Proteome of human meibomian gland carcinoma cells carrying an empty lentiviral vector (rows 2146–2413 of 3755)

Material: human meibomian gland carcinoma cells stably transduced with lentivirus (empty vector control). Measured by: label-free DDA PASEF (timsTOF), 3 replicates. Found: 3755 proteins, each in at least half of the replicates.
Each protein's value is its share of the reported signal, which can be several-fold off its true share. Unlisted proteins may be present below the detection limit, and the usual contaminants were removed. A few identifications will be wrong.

| gene | abundance (ppm) | found in |
| --- | --- | --- |
| HLA-H | 34 | 3/3 |
| NPC2 | 34 | 3/3 |
| CLCC1 | 34 | 3/3 |
| GRSF1 | 34 | 3/3 |
| STUB1 | 34 | 3/3 |
| NDUFA9 | 34 | 3/3 |
| SURF4 | 34 | 3/3 |
| CDIPT | 34 | 3/3 |
| IPO4 | 34 | 3/3 |
| MRPS31 | 34 | 3/3 |
| P3H3 | 34 | 3/3 |
| HAGH | 34 | 3/3 |
| EIF2D | 34 | 3/3 |
| PLEKHO2 | 34 | 3/3 |
| FEN1 | 34 | 3/3 |
| RBBP9 | 34 | 3/3 |
| CYCS | 34 | 3/3 |
| OVCA2 | 34 | 3/3 |
| MGARP | 34 | 3/3 |
| NUP37 | 34 | 3/3 |
| SNRPF | 34 | 3/3 |
| EXOC3 | 34 | 3/3 |
| ARIH1 | 34 | 3/3 |
| MRPL45 | 34 | 3/3 |
| PAFAH1B3 | 34 | 3/3 |
| P3H4 | 34 | 3/3 |
| ERLIN1 | 34 | 3/3 |
| GNE | 34 | 3/3 |
| GEMIN5 | 34 | 3/3 |
| DIAPH2 | 34 | 3/3 |
| ACACA | 33 | 3/3 |
| PAK1IP1 | 33 | 3/3 |
| TMED4 | 33 | 3/3 |
| SEC24A | 33 | 3/3 |
| MTOR | 33 | 3/3 |
| DENR | 33 | 3/3 |
| PLD3 | 33 | 3/3 |
| MTREX | 33 | 3/3 |
| SH3GLB1 | 33 | 3/3 |
| GMPPA | 33 | 3/3 |
| FHIP2A | 33 | 3/3 |
| UBR1 | 33 | 3/3 |
| VPS28 | 33 | 3/3 |
| EPHA2 | 33 | 3/3 |
| CHTOP | 33 | 3/3 |
| TRIP12 | 33 | 3/3 |
| TMED3 | 33 | 3/3 |
| MRPS16 | 33 | 3/3 |
| NHLRC2 | 33 | 3/3 |
| YES1 | 33 | 3/3 |
| IST1 | 33 | 3/3 |
| TIGAR | 33 | 3/3 |
| PKLR | 33 | 3/3 |
| GOLGA5 | 33 | 3/3 |
| TCEAL5 | 33 | 3/3 |
| PMVK | 33 | 3/3 |
| UBLCP1 | 33 | 3/3 |
| KIF2A | 32 | 3/3 |
| TFRC | 32 | 3/3 |
| IMPA1 | 32 | 3/3 |
| PDP1 | 32 | 3/3 |
| SLC30A7 | 32 | 3/3 |
| GSDME | 32 | 3/3 |
| EXOC7 | 32 | 3/3 |
| DCTN3 | 32 | 3/3 |
| PBXIP1 | 32 | 3/3 |
| VPS35L | 32 | 3/3 |
| ALDH2 | 32 | 3/3 |
| BCAS2 | 32 | 3/3 |
| BROX | 32 | 3/3 |
| DNMT1 | 32 | 3/3 |
| LMCD1 | 32 | 2/3 |
| ATP6V1D | 32 | 3/3 |
| MMS19 | 32 | 3/3 |
| APOE | 32 | 3/3 |
| PPIL3 | 32 | 3/3 |
| NLN | 32 | 3/3 |
| DYNLL2 | 32 | 3/3 |
| PPP6C | 31 | 3/3 |
| AAAS | 31 | 3/3 |
| NEMF | 31 | 3/3 |
| PTBP3 | 31 | 3/3 |
| SLC38A2 | 31 | 3/3 |
| ADPGK | 31 | 3/3 |
| MOSPD2 | 31 | 3/3 |
| IFI35 | 31 | 3/3 |
| GFUS | 31 | 3/3 |
| NDRG3 | 31 | 3/3 |
| HIF1AN | 31 | 3/3 |
| EML1 | 31 | 3/3 |
| UCHL5 | 31 | 3/3 |
| BAG5 | 31 | 3/3 |
| DLGAP4 | 31 | 3/3 |
| ZFPL1 | 31 | 3/3 |
| MOB4 | 31 | 3/3 |
| BOD1L1 | 31 | 3/3 |
| ACAD9 | 31 | 3/3 |
| FNTA | 31 | 3/3 |
| ASCC2 | 31 | 3/3 |
| PPP1R14B | 31 | 3/3 |
| MSRB3 | 31 | 3/3 |
| GRN | 31 | 3/3 |
| PIP4K2B | 31 | 3/3 |
| NDUFS6 | 31 | 3/3 |
| DAP3 | 31 | 3/3 |
| VPS37A | 31 | 3/3 |
| DKK3 | 31 | 3/3 |
| SEC16A | 31 | 3/3 |
| SIL1 | 31 | 3/3 |
| WDR11 | 31 | 3/3 |
| DHX36 | 30 | 3/3 |
| GNPDA2 | 30 | 3/3 |
| TOP2B | 30 | 3/3 |
| TM9SF1 | 30 | 3/3 |
| AKAP13 | 30 | 3/3 |
| PURA | 30 | 3/3 |
| SMARCA5 | 30 | 2/3 |
| PIGS | 30 | 3/3 |
| ELAC2 | 30 | 3/3 |
| TATDN1 | 30 | 3/3 |
| FKBP14 | 30 | 3/3 |
| TBC1D13 | 30 | 3/3 |
| TIMM13 | 30 | 3/3 |
| SLIT3 | 30 | 3/3 |
| ARMC6 | 30 | 3/3 |
| NUBP1 | 30 | 3/3 |
| ADAM9 | 30 | 3/3 |
| HDAC1 | 30 | 3/3 |
| JUN | 30 | 2/3 |
| SEMA7A | 30 | 3/3 |
| KIF1B | 30 | 3/3 |
| KCMF1 | 30 | 3/3 |
| SLC1A5 | 30 | 3/3 |
| RAF1 | 30 | 3/3 |
| CYGB | 30 | 3/3 |
| CHP1 | 30 | 3/3 |
| NDUFB11 | 30 | 3/3 |
| RPL7L1 | 30 | 3/3 |
| ARFGAP2 | 30 | 3/3 |
| ARMH3 | 30 | 3/3 |
| BZW2 | 30 | 3/3 |
| RIPK1 | 30 | 3/3 |
| SAFB2 | 30 | 3/3 |
| GSK3A | 30 | 3/3 |
| CRLF3 | 30 | 2/3 |
| GGCT | 29 | 3/3 |
| TOR1A | 29 | 3/3 |
| GFPT2 | 29 | 3/3 |
| BET1 | 29 | 3/3 |
| PEX19 | 29 | 3/3 |
| IMPDH1 | 29 | 3/3 |
| MT-ND4 | 29 | 3/3 |
| MAVS | 29 | 3/3 |
| RPL29 | 29 | 3/3 |
| MRPL44 | 29 | 3/3 |
| COMMD9 | 29 | 3/3 |
| MPI | 29 | 3/3 |
| GAMT | 29 | 3/3 |
| SYNJ2BP | 29 | 3/3 |
| NMT2 | 29 | 3/3 |
| VPS26B | 29 | 3/3 |
| NUB1 | 29 | 3/3 |
| ARL3 | 29 | 3/3 |
| HCCS | 29 | 3/3 |
| SLTM | 29 | 3/3 |
| SNX8 | 29 | 3/3 |
| DDR2 | 29 | 3/3 |
| TBC1D15 | 29 | 3/3 |
| RELCH | 29 | 3/3 |
| APBB1IP | 29 | 3/3 |
| L3HYPDH | 29 | 3/3 |
| BCAR1 | 29 | 3/3 |
| NAV1 | 29 | 3/3 |
| CHID1 | 29 | 3/3 |
| SEC23B | 28 | 3/3 |
| PYCR2 | 28 | 3/3 |
| C3orf38 | 28 | 2/3 |
| MACROH2A2 | 28 | 3/3 |
| TRMT10C | 28 | 3/3 |
| PDCD10 | 28 | 3/3 |
| VPS36 | 28 | 3/3 |
| MTR | 28 | 3/3 |
| MRPL37 | 28 | 3/3 |
| WASF2 | 28 | 3/3 |
| DOCK5 | 28 | 3/3 |
| MRPL14 | 28 | 3/3 |
| NUP188 | 28 | 3/3 |
| PEX11B | 28 | 3/3 |
| CCNDBP1 | 28 | 2/3 |
| RUFY1 | 28 | 3/3 |
| SOAT1 | 28 | 3/3 |
| COX7A2 | 28 | 3/3 |
| ARMCX1 | 28 | 3/3 |
| SCAMP2 | 28 | 3/3 |
| EXOC6B | 28 | 3/3 |
| ARL6IP5 | 28 | 3/3 |
| ZNF326 | 28 | 3/3 |
| PVR | 28 | 3/3 |
| PTP4A2 | 28 | 3/3 |
| ASAP2 | 28 | 3/3 |
| OGT | 28 | 3/3 |
| PPP1CC | 28 | 3/3 |
| MCCC1 | 28 | 3/3 |
| DCTN6 | 28 | 3/3 |
| ARSA | 28 | 3/3 |
| POLDIP2 | 28 | 3/3 |
| VPS25 | 27 | 3/3 |
| TSNAX | 27 | 3/3 |
| SPR | 27 | 3/3 |
| TRA2A | 27 | 3/3 |
| MICAL1 | 27 | 3/3 |
| PRCP | 27 | 3/3 |
| SGCB | 27 | 3/3 |
| FDFT1 | 27 | 3/3 |
| CHMP4A | 27 | 3/3 |
| KDELR2 | 27 | 3/3 |
| SLC2A1 | 27 | 3/3 |
| SRSF10 | 27 | 3/3 |
| NUDT2 | 27 | 3/3 |
| YIF1A | 27 | 3/3 |
| MYO5A | 27 | 3/3 |
| MTMR9 | 27 | 3/3 |
| PDCD11 | 27 | 3/3 |
| STXBP1 | 27 | 3/3 |
| SLC31A1 | 27 | 2/3 |
| ATP6V1H | 27 | 3/3 |
| LOXL2 | 27 | 3/3 |
| FIS1 | 27 | 3/3 |
| NF2 | 27 | 3/3 |
| UFSP2 | 27 | 3/3 |
| ACAP2 | 27 | 3/3 |
| SH3BP4 | 27 | 3/3 |
| PDE4DIP | 27 | 3/3 |
| MGAT1 | 27 | 3/3 |
| PEAK1 | 27 | 3/3 |
| PCOLCE | 27 | 3/3 |
| MAP3K20 | 27 | 3/3 |
| SEPHS1 | 27 | 3/3 |
| SEC62 | 27 | 3/3 |
| TIPRL | 27 | 3/3 |
| MTX2 | 27 | 3/3 |
| JUP | 27 | 3/3 |
| NOP16 | 27 | 3/3 |
| NSA2 | 27 | 3/3 |
| RANBP9 | 26 | 3/3 |
| NTPCR | 26 | 3/3 |
| GGH | 26 | 3/3 |
| STX2 | 26 | 3/3 |
| ALG2 | 26 | 3/3 |
| SGPL1 | 26 | 3/3 |
| SASH1 | 26 | 3/3 |
| FAM114A2 | 26 | 3/3 |
| PARP12 | 26 | 3/3 |
| ASAH1 | 26 | 2/3 |
| SUN1 | 26 | 3/3 |
| EMG1 | 26 | 3/3 |
| MRPS28 | 26 | 3/3 |
| NMD3 | 26 | 3/3 |
| PTDSS1 | 26 | 3/3 |
| RDH11 | 26 | 3/3 |
| TCEA1 | 26 | 3/3 |
| PSTPIP2 | 26 | 3/3 |
| EIF4EBP1 | 26 | 3/3 |
| FMN2 | 26 | 3/3 |
| TIMM50 | 26 | 3/3 |
| TMX2 | 26 | 3/3 |
| RPAP3 | 26 | 3/3 |
| VNN2 | 26 | 3/3 |